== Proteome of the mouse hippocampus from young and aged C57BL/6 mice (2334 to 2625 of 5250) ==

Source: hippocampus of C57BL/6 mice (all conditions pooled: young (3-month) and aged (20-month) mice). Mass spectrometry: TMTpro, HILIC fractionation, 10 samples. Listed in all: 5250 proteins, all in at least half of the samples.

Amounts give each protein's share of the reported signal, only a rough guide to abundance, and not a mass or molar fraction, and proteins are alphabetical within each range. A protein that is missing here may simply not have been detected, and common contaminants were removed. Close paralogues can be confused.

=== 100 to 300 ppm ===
Abcb8
Acads
Agpat4
Aifm3
Akr1e2
Arid1a
Avl9
Cbx1
Cdc16
Chd3
Cherp
Cirbp
Cnot2
Cnr1
Cplx1
Cspg4
Cyc1
Dis3l2
Emc7
Erp44
Ferry3
Gabra5
Grm1
Igf2r
Kifbp
Lancl2
Lgi2
Lin7b
Mark1
Msrb2
Myo1b
Nipsnap3b
Ogfrl1
Pabpn1
Pdpr
Pnp
Psmd5
Pum1
Rftn2
Rpl27
Scarb2
Setd7
Sf1
Sgta
Smchd1
Snrpa
Srsf10
Srsf6
Tcof1
Timm9
Tph2
Tsr2
Tubb4a
Ubash3b
Ubxn6
Zwint

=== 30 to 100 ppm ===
Aacs
Acat2
Acp1
Acp2
Adam11
Adprs
Adss1
Agap1
Agfg1
Ak2
Als2
Amer2
Ampd3
Ankfy1
Ap2s1
Aplp1
Apoe
Arhgdib
Arhgef11
Arid1b
Arl6ip5
Armc8
Asph
Aspscr1
Atg7
Atl2
Atp2c1
Atp5f1e
Atp5me
Atp6ap1
Atrn
Atxn10
Bckdha
Bcl2l13
Blvrb
Btf3l4
C1qc
Cacnb2
Capns1
Celf4
Cetn2
Clpb
Clptm1
Comt
Coq9
Cox5a
Cpped1
Creld1
Csnk1a1
Csnk1g3
Cst3
Cstf2
Cul4a
Czib
Dcc
Ddt
Dek
Dhdh
Diras1
Dnajb14
Dock1
Dpp9
Dynlrb1
Edf1
Eif1a/Eif1ax
Eif3e
Eipr1
Elavl3
Ero1a
Fahd2a
Fam114a2
Fam171b
Fn1
Fnbp1l
Folh1
Gatad2b
Gcdh
Gde1
Gigyf2
Gmds
Gmppb
Gprasp2
Grhpr
H1f10
H2bc26/H2bu2
Habp4
Hmgcl
Homer2
Htra1
Ift22
Igf1r
Ik
Inpp5j
Ipo9
Isca2
Jmy
Kcnd2
Kif5a
L2hgdh
Lamb1
Lancl1
Lgals1
Lgmn
Lrrc59
Lrrtm2
Lsm6
Lxn
Marcksl1
Mat2b
Mcrip1
Mertk
Metap2
Mgll
Mpst
Mrps22
Mrps5
Mtmr12
Mtx1
Myg1
Naprt
Ncald
Ndufa13
Ndufb11
Ndufb8
Necab1
Nhlrc2
Nid2
Nit2
Nucks1
Nudcd1
Nudt11/Nudt10
Nup155
Ogfr
P33monox
Pdcd5
Pdcd6
Pdk1
Pdxdc1
Pgap1
Phactr3
Pigt
Pik3r1
Pikfyve
Plrg1
Pmpcb
Pon2
Ppil1
Ppm1b
Ppm1f
Ppp1r12b
Ppp1r1b
Ppp2r5c
Prex1
Prkaa2
Prp4k
Prps2
Psmb2
Psmb3
Psmb6
Psmc6
Psme1
Ptbp1
Pten
Pym1
Rab23
Rab24
Rab9b
Ranbp3
Rbm3
Rbm5
Rbm8a
Rictor
Rilpl1
Rlbp1
Rpl11
Rpl32
Rpl35
Rps25
S1pr1
Sarnp
Scamp3
Sdc4
Sec22b
Sec61a1
Sec61b
Sec62
Serpinb9
Setd3
Shc3
Shmt2
Slc1a4
Slc20a2
Slc30a3
Slc39a12
Slc4a3
Slc4a7
Slc4a8
Smarce1
Sms
Snrpa1
Sntb1
Srm
Stat1
Stim1
Strbp
Stx6
Syt2
Taf15
Tagln2
Tapt1
Tbc1d15
Tbc1d17
Tbcd
Tenm3
Tial1
Timm10
Tm9sf2
Tmem11
Tmx1
Tns1
Tpm2
Trappc12
Tsfm
Tuba1b
Tubgcp2
U2surp
Ubfd1
Uchl5
Usp10
Vamp1
Vbp1
Vps4a
Wasf3
Washc5
Wdr11
Zc3h18